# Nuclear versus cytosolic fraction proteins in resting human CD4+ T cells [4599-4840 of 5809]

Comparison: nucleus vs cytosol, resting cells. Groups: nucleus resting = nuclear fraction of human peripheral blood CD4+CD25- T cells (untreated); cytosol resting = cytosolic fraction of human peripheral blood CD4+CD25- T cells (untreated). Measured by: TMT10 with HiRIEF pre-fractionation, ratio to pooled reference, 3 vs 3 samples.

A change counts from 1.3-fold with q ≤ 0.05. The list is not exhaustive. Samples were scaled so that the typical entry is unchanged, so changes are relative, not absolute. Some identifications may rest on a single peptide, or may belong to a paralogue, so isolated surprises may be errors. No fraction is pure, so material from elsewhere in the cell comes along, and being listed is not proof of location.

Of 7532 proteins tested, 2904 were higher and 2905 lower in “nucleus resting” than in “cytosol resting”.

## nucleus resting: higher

| gene | protein id | name | factor | replicates agreeing |
| --- | --- | --- | --- | --- |
| LIN9 | Q5TKA1 | Protein lin-9 homolog | 1.8× | 3/3 |
| ITGA6 | P23229 | Integrin alpha-6 | 1.8× | 2/2 |
| NDUFA12 | Q9UI09 | NADH dehydrogenase [ubiquinone] 1 alpha subcomplex subunit 12 | 1.8× | 3/3 |
| RTN4IP1 | Q8WWV3 | NAD(P)H oxidoreductase RTN4IP1, mitochondrial | 1.8× | 3/3 |
| ZNF101 | Q8IZC7 | Zinc finger protein 101 | 1.8× | 3/3 |
| CYB5B | ENSP00000423679.1 | cytochrome b5 type B | 1.8× | 3/3 |
| MRPL45 | Q9BRJ2 | Large ribosomal subunit protein mL45 | 1.8× | 3/3 |
| AARS2 | Q5JTZ9 | Alanine--tRNA ligase, mitochondrial | 1.8× | 3/3 |
| MDH2 | P40926 | Malate dehydrogenase, mitochondrial | 1.8× | 3/3 |
| SPCS2 | Q15005 | Signal peptidase complex subunit 2 | 1.8× | 3/3 |
| NELFB | Q8WX92 | Negative elongation factor B | 1.8× | 3/3 |
| ATP5ME | P56385 | ATP synthase F(0) complex subunit e, mitochondrial | 1.8× | 3/3 |
| NDUFA7 | ENSP00000471333.1 | NADH:ubiquinone oxidoreductase subunit A7 | 1.8× | 3/3 |
| MLLT6 | P55198 | Protein AF-17 | 1.8× | 3/3 |
| UNG | P13051 | Uracil-DNA glycosylase | 1.8× | 3/3 |
| RASA3 | Q14644 | Ras GTPase-activating protein 3 | 1.8× | 3/3 |
| ERMP1 | Q7Z2K6 | Endoplasmic reticulum metallopeptidase 1 | 1.8× | 3/3 |
| TUFM | P49411 | Elongation factor Tu, mitochondrial | 1.8× | 3/3 |
| S100A8 | P05109 | Protein S100-A8 | 1.8× | 3/3 |
| NBR1 | ENSP00000437545.1 | NBR1, autophagy cargo receptor | 1.8× | 2/2 |
| ISOC2 | Q96AB3 | Isochorismatase domain-containing protein 2 | 1.8× | 3/3 |
| TRAV26-1 | A0A087WT03 | T cell receptor alpha variable 26-1 | 1.8× | 2/2 |
| SUMO2 | P61956 | Small ubiquitin-related modifier 2 | 1.8× | 3/3 |
| ATPAF2 | Q8N5M1 | ATP synthase mitochondrial F1 complex assembly factor 2 | 1.8× | 3/3 |
| PEX6 | Q13608 | Peroxisomal ATPase PEX6 | 1.8× | 2/2 |
| MOSPD2 | Q8NHP6 | Motile sperm domain-containing protein 2 | 1.8× | 3/3 |
| ITGAE | P38570 | Integrin alpha-E | 1.8× | 2/2 |
| LRCH3 | Q96II8 | DISP complex protein LRCH3 | 1.8× | 3/3 |
| MAN1A2 | O60476 | Mannosyl-oligosaccharide 1,2-alpha-mannosidase IB | 1.8× | 3/3 |
| LMO7 | ENSP00000431129.1 | LIM domain 7 | 1.8× | 3/3 |
| HK1 | ENSP00000353433.2 | hexokinase 1 | 1.8× | 3/3 |
| TOMM70 | O94826 | Mitochondrial import receptor subunit TOM70 | 1.8× | 3/3 |
| ME2 | P23368 | NAD-dependent malic enzyme, mitochondrial | 1.8× | 3/3 |
| HMOX2 | ENSP00000477572.1 | heme oxygenase 2 | 1.8× | 3/3 |
| CD300A | ENSP00000463189.1 | CD300a molecule | 1.8× | 3/3 |
| ATP1A1 | P05023 | Sodium/potassium-transporting ATPase subunit alpha-1 | 1.8× | 3/3 |
| GOLGA7 | Q7Z5G4 | Golgin subfamily A member 7 | 1.8× | 3/3 |
| VCF1 | Q969W3 | Protein VCF1 | 1.8× | 3/3 |
| MFN2 | O95140 | Mitofusin-2 | 1.8× | 3/3 |
| DNAJB12 | Q9NXW2 | DnaJ homolog subfamily B member 12 | 1.8× | 3/3 |
| BAK1 | Q16611 | Bcl-2 homologous antagonist/killer | 1.8× | 3/3 |
| SDHB | P21912 | Succinate dehydrogenase [ubiquinone] iron-sulfur subunit, mitochondrial | 1.8× | 3/3 |
| TMUB1 | ENSP00000420516.1 | transmembrane and ubiquitin like domain containing 1 | 1.8× | 3/3 |
| MRPL43 | ENSP00000359261.3 | mitochondrial ribosomal protein L43 | 1.8× | 3/3 |
| EXOSC2 | Q13868 | Exosome complex component RRP4 | 1.8× | 3/3 |
| LCLAT1 | Q6UWP7 | Lysocardiolipin acyltransferase 1 | 1.8× | 3/3 |
| CPSF6 | ENSP00000391437.3 | cleavage and polyadenylation specific factor 6 | 1.8× | 3/3 |
| LPCAT1 | Q8NF37 | Lysophosphatidylcholine acyltransferase 1 | 1.8× | 3/3 |
| TRIM28 | Q13263 | Transcription intermediary factor 1-beta | 1.8× | 3/3 |
| PCBD2 | ENSP00000426161.1 | pterin-4 alpha-carbinolamine dehydratase 2 | 1.8× | 3/3 |
| ZMAT2 | Q96NC0 | Zinc finger matrin-type protein 2 | 1.8× | 3/3 |
| DDX46 | ENSP00000416534.2 | DEAD-box helicase 46 | 1.8× | 2/2 |
| PBXIP1 | Q96AQ6 | Pre-B-cell leukemia transcription factor-interacting protein 1 | 1.8× | 3/3 |
| COX7C | ENSP00000422012.1 | cytochrome c oxidase subunit 7C | 1.8× | 3/3 |
| RANGAP1 | P46060 | Ran GTPase-activating protein 1 | 1.8× | 3/3 |
| COX6B1 | ENSP00000246554.2 | cytochrome c oxidase subunit 6B1 | 1.8× | 3/3 |
| SMIM20 | Q8N5G0 | Small integral membrane protein 20 | 1.8× | 2/2 |
| UBXN4 | Q92575 | UBX domain-containing protein 4 | 1.8× | 3/3 |
| IBA57 | Q5T440 | Iron-sulfur cluster assembly factor IBA57, mitochondrial | 1.8× | 3/3 |
| RUVBL2 | Q9Y230 | RuvB-like 2 | 1.8× | 3/3 |
| FAM136A | Q96C01 | Protein FAM136A | 1.8× | 3/3 |
| GXYLT1 | Q4G148 | Glucoside xylosyltransferase 1 | 1.8× | 3/3 |
| SUCLA2 | ENSP00000367923.3 | succinate-CoA ligase ADP-forming beta subunit | 1.8× | 3/3 |
| SFXN1 | Q9H9B4 | Sideroflexin-1 | 1.8× | 3/3 |
| FLI1 | Q01543 | Friend leukemia integration 1 transcription factor | 1.8× | 3/3 |
| MRPS9 | P82933 | Small ribosomal subunit protein uS9m | 1.8× | 3/3 |
| SLC25A4 | P12235 | ADP/ATP translocase 1 | 1.8× | 3/3 |
| CA5B | Q9Y2D0 | Carbonic anhydrase 5B, mitochondrial | 1.8× | 3/3 |
| TRPM7 | ENSP00000453277.1 | transient receptor potential cation channel subfamily M member 7 | 1.8× | 3/3 |
| STX7 | O15400 | Syntaxin-7 | 1.8× | 3/3 |
| WDR83 | Q9BRX9 | WD repeat domain-containing protein 83 | 1.8× | 3/3 |
| MCUR1 | Q96AQ8 | Mitochondrial calcium uniporter regulator 1 | 1.8× | 3/3 |
| MEPCE | Q7L2J0 | 7SK snRNA methylphosphate capping enzyme | 1.8× | 3/3 |
| SORL1 | Q92673 | Sortilin-related receptor | 1.8× | 3/3 |
| SLC4A7 | Q9Y6M7 | Sodium bicarbonate cotransporter 3 | 1.8× | 3/3 |
| BOD1 | Q96IK1 | Biorientation of chromosomes in cell division protein 1 | 1.8× | 3/3 |
| HDGFL3 | Q9Y3E1 | Hepatoma-derived growth factor-related protein 3 | 1.8× | 3/3 |
| MRE11 | P49959 | Double-strand break repair protein MRE11 | 1.8× | 3/3 |
| NELFA | ENSP00000399165.1 | negative elongation factor complex member A | 1.8× | 3/3 |
| CCDC58 | ENSP00000420248.1 | coiled-coil domain containing 58 | 1.8× | 3/3 |
| SARS2 | Q9NP81 | Serine--tRNA ligase, mitochondrial | 1.8× | 3/3 |
| NDUFB8 | O95169 | NADH dehydrogenase [ubiquinone] 1 beta subcomplex subunit 8, mitochondrial | 1.8× | 3/3 |
| SPCS3 | P61009 | Signal peptidase complex subunit 3 | 1.8× | 3/3 |
| SCP2 | P22307 | Sterol carrier protein 2 | 1.8× | 3/3 |
| STIM1 | Q13586 | Stromal interaction molecule 1 | 1.8× | 3/3 |
| OMA1 | Q96E52 | Metalloendopeptidase OMA1, mitochondrial | 1.8× | 3/3 |
| LRPPRC | P42704 | Leucine-rich PPR motif-containing protein, mitochondrial | 1.8× | 3/3 |
| LMAN2 | Q12907 | Vesicular integral-membrane protein VIP36 | 1.8× | 3/3 |
| DNAJC13 | O75165 | DnaJ homolog subfamily C member 13 | 1.7× | 3/3 |
| ALDH4A1 | P30038 | Delta-1-pyrroline-5-carboxylate dehydrogenase, mitochondrial | 1.7× | 3/3 |
| RNF170 | Q96K19 | E3 ubiquitin-protein ligase RNF170 | 1.7× | 3/3 |
| GALNT1 | Q10472 | Polypeptide N-acetylgalactosaminyltransferase 1 | 1.7× | 3/3 |
| TMEM109 | Q9BVC6 | Voltage-gated monoatomic cation channel TMEM109 | 1.7× | 3/3 |
| FAM3C | Q92520 | Protein FAM3C | 1.7× | 3/3 |
| P4HA1 | P13674 | Prolyl 4-hydroxylase subunit alpha-1 | 1.7× | 3/3 |
| ATP5IF1 | Q9UII2 | ATPase inhibitor, mitochondrial | 1.7× | 3/3 |
| RFC3 | P40938 | Replication factor C subunit 3 | 1.7× | 3/3 |
| VKORC1 | Q9BQB6 | Vitamin K epoxide reductase complex subunit 1 | 1.7× | 3/3 |
| CLSTN3 | Q9BQT9 | Calsyntenin-3 | 1.7× | 3/3 |
| SPECC1L-ADORA2A | ENSP00000351480.2 | SPECC1L-ADORA2A readthrough (NMD candidate) | 1.7× | 3/3 |
| GGT1 | ENSP00000248923.4 | gamma-glutamyltransferase 1 | 1.7× | 3/3 |
| RXRA | P19793 | Retinoic acid receptor RXR-alpha | 1.7× | 3/3 |
| MTO1 | Q9Y2Z2 | 5-taurinomethyluridine-[tRNA] synthase subunit MTO1, mitochondrial | 1.7× | 3/3 |
| SLC17A5 | Q9NRA2 | Sialin | 1.7× | 3/3 |
| EDEM1 | Q92611 | ER degradation-enhancing alpha-mannosidase-like protein 1 | 1.7× | 3/3 |
| EMC4 | ENSP00000473881.1 | ER membrane protein complex subunit 4 | 1.7× | 3/3 |
| C16orf58 | ENSP00000456775.1 | chromosome 16 open reading frame 58 | 1.7× | 3/3 |
| RAB2A | P61019 | Ras-related protein Rab-2A | 1.7× | 3/3 |
| ORMDL3 | ENSP00000462961.1 | ORMDL sphingolipid biosynthesis regulator 3 | 1.7× | 2/2 |
| SUPT16H | Q9Y5B9 | FACT complex subunit SPT16 | 1.7× | 3/3 |
| SERINC1 | Q9NRX5 | Serine incorporator 1 | 1.7× | 3/3 |
| GHDC | Q8N2G8 | GH3 domain-containing protein | 1.7× | 3/3 |
| LPCAT4 | Q643R3 | Lysophospholipid acyltransferase LPCAT4 | 1.7× | 3/3 |
| TCF25 | Q9BQ70 | Ribosome quality control complex subunit TCF25 | 1.7× | 3/3 |
| CYP20A1 | Q6UW02 | Cytochrome P450 20A1 | 1.7× | 3/3 |
| TMEM33 | ENSP00000422810.1 | transmembrane protein 33 | 1.7× | 3/3 |
| SLMAP | Q14BN4 | Sarcolemmal membrane-associated protein | 1.7× | 3/3 |
| ABHD10 | Q9NUJ1 | Palmitoyl-protein thioesterase ABHD10, mitochondrial | 1.7× | 3/3 |
| LIN54 | Q6MZP7 | Protein lin-54 homolog | 1.7× | 3/3 |
| ANAPC4 | Q9UJX5 | Anaphase-promoting complex subunit 4 | 1.7× | 3/3 |
| RBM8A | Q9Y5S9 | RNA-binding protein 8A | 1.7× | 3/3 |

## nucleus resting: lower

| symbol | accession | protein name | factor | replicates agreeing |
| --- | --- | --- | --- | --- |
| SPATA2 | Q9UM82 | Spermatogenesis-associated protein 2 | 2.2× | 3/3 |
| CNBP | P62633 | CCHC-type zinc finger nucleic acid binding protein | 2.2× | 3/3 |
| CECR1 | ENSP00000406443.2 | cat eye syndrome chromosome region, candidate 1 | 2.1× | 3/3 |
| TBC1D10B | Q4KMP7 | TBC1 domain family member 10B | 2.1× | 3/3 |
| IQSEC1 | ENSP00000478001.1 | IQ motif and Sec7 domain 1 | 2.1× | 3/3 |
| ZFAND3 | Q9H8U3 | AN1-type zinc finger protein 3 | 2.1× | 3/3 |
| DNAJC8 | O75937 | DnaJ homolog subfamily C member 8 | 2.1× | 3/3 |
| EIF6 | P56537 | Eukaryotic translation initiation factor 6 | 2.1× | 3/3 |
| DNAJA2 | O60884 | DnaJ homolog subfamily A member 2 | 2.1× | 3/3 |
| CLASP2 | ENSP00000382297.4 | cytoplasmic linker associated protein 2 | 2.1× | 3/3 |
| TRANK1 | O15050 | TPR and ankyrin repeat-containing protein 1 | 2.1× | 3/3 |
| ENSP00000483593.1 | ENSP00000483593.1 | selenoprotein O | 2.1× | 3/3 |
| APPBP2 | Q92624 | Amyloid protein-binding protein 2 | 2.1× | 2/2 |
| ARFGAP2 | Q8N6H7 | ADP-ribosylation factor GTPase-activating protein 2 | 2.1× | 3/3 |
| HYI | Q5T013 | Putative hydroxypyruvate isomerase | 2.1× | 3/3 |
| COG3 | Q96JB2 | Conserved oligomeric Golgi complex subunit 3 | 2.1× | 3/3 |
| DNPEP | Q9ULA0 | Aspartyl aminopeptidase | 2.1× | 3/3 |
| PRDX5 | P30044 | Peroxiredoxin-5, mitochondrial | 2.1× | 3/3 |
| DNAAF10 | Q96MX6 | Dynein axonemal assembly factor 10 | 2.1× | 3/3 |
| HOOK2 | Q96ED9 | Protein Hook homolog 2 | 2.1× | 3/3 |
| KEAP1 | Q14145 | Kelch-like ECH-associated protein 1 | 2.1× | 3/3 |
| NFATC2 | Q13469 | Nuclear factor of activated T-cells, cytoplasmic 2 | 2.1× | 3/3 |
| EHD3 | Q9NZN3 | EH domain-containing protein 3 | 2.1× | 3/3 |
| SPRYD3 | Q8NCJ5 | SPRY domain-containing protein 3 | 2.1× | 3/3 |
| PSMB7 | Q99436 | Proteasome subunit beta type-7 | 2.1× | 3/3 |
| EIF2S3 | P41091 | Eukaryotic translation initiation factor 2 subunit 3 | 2.1× | 3/3 |
| SMG1 | Q96Q15 | Serine/threonine-protein kinase SMG1 | 2.1× | 3/3 |
| TPP2 | P29144 | Tripeptidyl-peptidase 2 | 2.1× | 3/3 |
| PSMB3 | ENSP00000478737.1 | proteasome subunit beta 3 | 2.1× | 2/2 |
| SACS | Q9NZJ4 | Sacsin | 2.1× | 3/3 |
| KHDC4 | Q7Z7F0 | KH homology domain-containing protein 4 | 2.1× | 3/3 |
| SHFL | Q9NUL5 | Shiftless antiviral inhibitor of ribosomal frameshifting protein | 2.1× | 3/3 |
| HAUS6 | ENSP00000369865.1 | HAUS augmin like complex subunit 6 | 2.1× | 3/3 |
| KCTD10 | Q9H3F6 | BTB/POZ domain-containing adapter for CUL3-mediated RhoA degradation protein 3 | 2.1× | 3/3 |
| CC2D1A | Q6P1N0 | Coiled-coil and C2 domain-containing protein 1A | 2.1× | 3/3 |
| UPF3B | Q9BZI7 | Regulator of nonsense transcripts 3B | 2.1× | 3/3 |
| RAC1 | P63000 | Ras-related C3 botulinum toxin substrate 1 | 2.1× | 3/3 |
| PABPC1 | ENSP00000429594.1 | poly(A) binding protein cytoplasmic 1 | 2.1× | 3/3 |
| APOBEC3G | Q9HC16 | DNA dC->dU-editing enzyme APOBEC-3G | 2.1× | 3/3 |
| FBXW5 | ENSP00000485109.1 | F-box and WD repeat domain containing 5 | 2.1× | 2/2 |
| RELCH | Q9P260 | RAB11-binding protein RELCH | 2.1× | 3/3 |
| FAM221A | A4D161 | Protein FAM221A | 2.1× | 3/3 |
| UBE2V1 | Q13404 | Ubiquitin-conjugating enzyme E2 variant 1 | 2.1× | 3/3 |
| FAU | ENSP00000436110.1 | Finkel-Biskis-Reilly murine sarcoma virus (FBR-MuSV) ubiquitously expressed | 2.1× | 3/3 |
| TTI1 | O43156 | TELO2-interacting protein 1 homolog | 2.1× | 2/2 |
| PRIM1 | P49642 | DNA primase small subunit | 2.1× | 3/3 |
| PRR5 | P85299 | Proline-rich protein 5 | 2.1× | 3/3 |
| NARS | ENSP00000466919.1 | asparaginyl-tRNA synthetase | 2.1× | 2/2 |
| WDR7 | Q9Y4E6 | WD repeat-containing protein 7 | 2.1× | 3/3 |
| MARCKSL1 | P49006 | MARCKS-related protein | 2.1× | 3/3 |
| PPFIBP2 | Q8ND30 | Liprin-beta-2 | 2.1× | 3/3 |
| CARHSP1 | Q9Y2V2 | Calcium-regulated heat-stable protein 1 | 2.1× | 3/3 |
| CAPN15 | O75808 | Calpain-15 | 2.1× | 3/3 |
| PDCD10 | ENSP00000417876.1 | programmed cell death 10 | 2.1× | 3/3 |
| CCDC74A | Q96AQ1 | Coiled-coil domain-containing protein 74A | 2.1× | 2/2 |
| UFC1 | Q9Y3C8 | Ubiquitin-fold modifier-conjugating enzyme 1 | 2.1× | 3/3 |
| AKT1S1 | Q96B36 | Proline-rich AKT1 substrate 1 | 2.1× | 3/3 |
| TJP2 | Q9UDY2 | Tight junction protein 2 | 2.1× | 3/3 |
| KLHL11 | Q9NVR0 | Kelch-like protein 11 | 2.1× | 3/3 |
| RPL8 | P62917 | Large ribosomal subunit protein uL2 | 2.1× | 3/3 |
| REPIN1 | Q9BWE0 | DNA-binding protein REPIN1 | 2.1× | 3/3 |
| UBE2Q2 | Q8WVN8 | Ubiquitin-conjugating enzyme E2 Q2 | 2.1× | 3/3 |
| SAMHD1 | Q9Y3Z3 | Deoxynucleoside triphosphate triphosphohydrolase SAMHD1 | 2.1× | 3/3 |
| SFR1 | Q86XK3 | Swi5-dependent recombination DNA repair protein 1 homolog | 2.1× | 3/3 |
| RPS25 | P62851 | Small ribosomal subunit protein eS25 | 2.1× | 3/3 |
| PITPNM1 | O00562 | Membrane-associated phosphatidylinositol transfer protein 1 | 2.1× | 3/3 |
| RPL12 | P30050 | Large ribosomal subunit protein uL11 | 2.1× | 3/3 |
| PTPN4 | P29074 | Tyrosine-protein phosphatase non-receptor type 4 | 2.1× | 3/3 |
| RPL37A | P61513 | Large ribosomal subunit protein eL43 | 2.1× | 3/3 |
| GLCCI1 | Q86VQ1 | Glucocorticoid-induced transcript 1 protein | 2.1× | 3/3 |
| GBP3 | Q9H0R5 | Guanylate-binding protein 3 | 2.1× | 2/2 |
| PSMB6 | P28072 | Proteasome subunit beta type-6 | 2.1× | 3/3 |
| NAA20 | P61599 | N-alpha-acetyltransferase 20 | 2.1× | 3/3 |
| NFATC2IP | Q8NCF5 | NFATC2-interacting protein | 2.1× | 3/3 |
| PIK3C2B | ENSP00000400561.2 | phosphatidylinositol-4-phosphate 3-kinase catalytic subunit type 2 beta | 2.1× | 3/3 |
| DOCK2 | ENSP00000256935.8 | dedicator of cytokinesis 2 | 2.1× | 3/3 |
| DNAJB4 | Q9UDY4 | DnaJ homolog subfamily B member 4 | 2.1× | 2/2 |
| RASSF1 | Q9NS23 | Ras association domain-containing protein 1 | 2.1× | 3/3 |
| WDCP | Q9H6R7 | WD repeat and coiled-coil-containing protein | 2.1× | 3/3 |
| NEDD8 | Q15843 | Ubiquitin-like protein NEDD8 | 2.1× | 2/2 |
| DENND4B | O75064 | DENN domain-containing protein 4B | 2.1× | 3/3 |
| TRIM56 | Q9BRZ2 | E3 ubiquitin-protein ligase TRIM56 | 2.1× | 3/3 |
| TMA7 | Q9Y2S6 | Translation machinery-associated protein 7 | 2× | 3/3 |
| DCAF11 | Q8TEB1 | DDB1- and CUL4-associated factor 11 | 2× | 3/3 |
| SQSTM1 | Q13501 | Sequestosome-1 | 2× | 3/3 |
| YTHDF3 | ENSP00000478825.1 | YTH N6-methyladenosine RNA binding protein 3 | 2× | 3/3 |
| FAM120B | Q96EK7 | Constitutive coactivator of peroxisome proliferator-activated receptor gamma | 2× | 3/3 |
| RPL11 | P62913 | Large ribosomal subunit protein uL5 | 2× | 3/3 |
| RABL2B | Q9UNT1 | Rab-like protein 2B | 2× | 3/3 |
| EIF3K | ENSP00000465460.1 | eukaryotic translation initiation factor 3 subunit K | 2× | 2/2 |
| SSSCA1 | ENSP00000435432.1 | Sjogren syndrome/scleroderma autoantigen 1 | 2× | 3/3 |
| RBM12 | Q9NTZ6 | RNA-binding protein 12 | 2× | 3/3 |
| TUSC2 | O75896 | Tumor suppressor candidate 2 | 2× | 3/3 |
| FUCA2 | Q9BTY2 | Plasma alpha-L-fucosidase | 2× | 2/2 |
| THAP4 | Q8WY91 | Peroxynitrite isomerase THAP4 | 2× | 3/3 |
| TLE5 | Q08117 | TLE family member 5 | 2× | 3/3 |
| CIAO1 | O76071 | Probable cytosolic iron-sulfur protein assembly protein CIAO1 | 2× | 3/3 |
| SNX3 | O60493 | Sorting nexin-3 | 2× | 3/3 |
| SALL2 | ENSP00000440054.1 | spalt like transcription factor 2 | 2× | 2/2 |
| ACTR3B | Q9P1U1 | Actin-related protein 3B | 2× | 3/3 |
| TLN2 | Q9Y4G6 | Talin-2 | 2× | 3/3 |
| PUS7 | Q96PZ0 | Pseudouridylate synthase 7 homolog | 2× | 3/3 |
| ISG20 | Q96AZ6 | Interferon-stimulated gene 20 kDa protein | 2× | 3/3 |
| RPL17 | ENSP00000481145.1 | ribosomal protein L17 | 2× | 3/3 |
| DCUN1D5 | Q9BTE7 | DCN1-like protein 5 | 2× | 3/3 |
| GAK | O14976 | Cyclin-G-associated kinase | 2× | 3/3 |
| RAB22A | Q9UL26 | Ras-related protein Rab-22A | 2× | 3/3 |
| PCYT1A | P49585 | Choline-phosphate cytidylyltransferase A | 2× | 3/3 |
| SH3BP1 | ENSP00000350018.4 | SH3 domain binding protein 1 | 2× | 3/3 |
| EXOC6B | Q9Y2D4 | Exocyst complex component 6B | 2× | 3/3 |
| SH3BP5L | Q7L8J4 | SH3 domain-binding protein 5-like | 2× | 3/3 |
| MGMT | ENSP00000302111.7 | O-6-methylguanine-DNA methyltransferase | 2× | 3/3 |
| RPL4 | P36578 | Large ribosomal subunit protein uL4 | 2× | 3/3 |
| CASK | ENSP00000400526.2 | calcium/calmodulin dependent serine protein kinase | 2× | 3/3 |
| EHBP1 | Q8NDI1 | EH domain-binding protein 1 | 2× | 2/2 |
| FBXO6 | ENSP00000388781.1 | F-box protein 6 | 2× | 3/3 |
| ALKBH8 | Q96BT7 | tRNA (carboxymethyluridine(34)-5-O)-methyltransferase ALKBH8 | 2× | 3/3 |
| FAM120A | Q9NZB2 | Constitutive coactivator of PPAR-gamma-like protein 1 | 2× | 3/3 |
| TRIM34 | Q9BYJ4 | E3 ubiquitin-protein ligase TRIM34 | 2× | 2/2 |
| RPL18 | ENSP00000449610.1 | ribosomal protein L18 | 2× | 3/3 |
| KIF1C | O43896 | Kinesin-like protein KIF1C | 2× | 3/3 |